# Sus scrofa matrix metalloproteinase-9 precursor (MMP9) [A0A287AZD5]

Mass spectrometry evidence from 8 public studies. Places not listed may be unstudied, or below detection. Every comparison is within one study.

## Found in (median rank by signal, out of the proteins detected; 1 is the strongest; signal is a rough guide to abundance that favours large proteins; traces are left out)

- peripheral blood mononuclear cells | no. 420 of 2800 (1 study)
- lung | no. 600 of 2800 (2 studies, 330 to 870)
- airway leukocytes | no. 680 of 2400 (1 study)
- lung upper lobe | no. 1400 of 2900 (1 study)
- lung | no. 1900 of 4200 (2 studies, 1200 to 2600)
- lung lower lobe | no. 1800 of 3200 (1 study)
- heart | no. 1600 of 2400 (1 study)

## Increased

- abdominal sepsis with early APRV vs sham laparotomy, in blood plasma of female Yorkshire pigs depleted of abundant proteins, 36 h into the experiment: 2x (n=4)
- endpoint after lavage and harmful ventilation vs before injury, in lung biopsies of anaesthetised Yorkshire pigs: 4.3x (n=2)